Gallus gallus TNFRSF14 (Death domain-containing protein)

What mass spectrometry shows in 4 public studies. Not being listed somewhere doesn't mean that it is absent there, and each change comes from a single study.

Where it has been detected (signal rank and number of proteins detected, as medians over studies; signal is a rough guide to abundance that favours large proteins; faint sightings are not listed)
* skeletal muscle — no. 560 of 1000 (1 study)
* chondrogenic micromass culture — no. 3800 of 5900 (1 study)
* midbrain — no. 4000 of 5800 (1 study)

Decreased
* chondrogenic micromass cultures from chicken embryonic limb bud chondroprogenitor cells | day 15 vs day 1 of chondrogenic culture | quantified only in Day 1 (n=3)
* chondrogenic micromass cultures from chicken embryonic limb bud chondroprogenitor cells | day 6 vs day 1 of chondrogenic culture | quantified only in Day 1 (n=3)

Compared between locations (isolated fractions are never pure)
* Gallus gallus embryo cells | migrasomes (collagen) vs cell body | 1.8x higher (n=3)
* Gallus gallus embryo cells | migrasomes (trypsin) vs cell body | 1.8x higher (n=2)